**ERG9 Squalene synthase ERG9, Saccharomyces cerevisiae**

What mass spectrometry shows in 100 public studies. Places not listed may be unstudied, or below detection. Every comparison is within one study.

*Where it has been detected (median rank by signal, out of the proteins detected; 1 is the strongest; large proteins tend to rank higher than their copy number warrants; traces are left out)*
cultured cells; #520 of 3000 (82 studies, middle half 410 to 720)
meiotic cells; #610 of 2600 (1 study)
colonies; #910 of 2500 (1 study)

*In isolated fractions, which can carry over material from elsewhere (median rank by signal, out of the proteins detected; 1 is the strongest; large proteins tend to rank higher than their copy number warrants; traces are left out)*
cultured cells, vacuolar membrane; #61 of 2600 (1 study)
cultured cells, ER membranes, Rtn1 immunoisolation; #68 of 1600 (1 study)
cultured cells, 6,000 g pellet; #130 of 4000 (1 study)
cultured cells, 3,000 g pellet; #200 of 3900 (1 study)
cultured cells, insoluble fraction; #180 of 3000 (2 studies, 170 to 180)
cultured cells, 12,000 g pellet; #200 of 3600 (1 study)
cultured cells, 1,000 g pellet; #220 of 3900 (1 study)
cultured cells, vacuoles; #200 of 1600 (4 studies, 140 to 230)
cultured cells, carbonate-washed membranes; #300 of 2900 (1 study)
cultured cells, ER membranes, Elo3 immunoisolation; #260 of 2100 (1 study)
cultured cells, nucleus; #340 of 3400 (2 studies, 250 to 430)
cultured cells, mitochondria; #330 of 2800 (5 studies, 89 to 510)
cultured cells, 24,000 g pellet; #480 of 3400 (1 study)
cultured cells, ribosomes; #420 of 1900 (1 study)
cultured cells, soluble fraction; #440 of 1800 (1 study)
cultured cells, crude membranes; #760 of 3500 (1 study)
cultured cells, chromatin; #1200 of 4300 (2 studies)

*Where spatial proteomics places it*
endoplasmic reticulum; yeast cells

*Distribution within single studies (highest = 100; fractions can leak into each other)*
fractions of cultured cells: ER membranes, Rtn1 immunoisolation 100, carbonate-washed membranes 16, crude membranes 7, whole 3
fractions of cultured cells: 6,000 g pellet 100, 3,000 g pellet 81, 1,000 g pellet 69, 12,000 g pellet 50, down to 78,000 g pellet 1

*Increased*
37 °C for 30 min then recovery at 25 °C vs 25 °C, in soluble fraction of Saccharomyces cerevisiae cultures: 88× (n=3)
12 °C vs 30 °C, in Saccharomyces cerevisiae bioethanol strain Ethanol Red grown in anaerobic glucose-limited chemostats: 2.6× (n=3)
42 °C for 60 min vs 25 °C, wild type, in Saccharomyces cerevisiae cells: 3.4× (n=3)

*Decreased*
42 °C for 60 min vs 25 °C, Hsf1-depleted Msn2/4-deleted cells, in Saccharomyces cerevisiae cells: 1.6× (n=3)
desiccated and rehydrated soluble fraction vs total lysate, in clarified lysate of Saccharomyces cerevisiae BY4742 cells from log-phase culture: 3.3× (n=3)

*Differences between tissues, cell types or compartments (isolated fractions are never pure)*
pellet vs supernatant fraction, unstressed, in high-speed sedimentation fractions of cross-linked lysate of Saccharomyces cerevisiae cells expressing Myc-tagged Tpk3: 2.2× lower (n=3)
Elo3-isolated ER membranes vs whole cell lysate, in Saccharomyces cerevisiae cells expressing Elo3 bait grown in SCD complete medium: 16× higher (n=3)
Rtn1-isolated ER membranes vs whole cell lysate, in Saccharomyces cerevisiae cells expressing Rtn1 bait grown in SCD complete medium: 13× higher (n=3)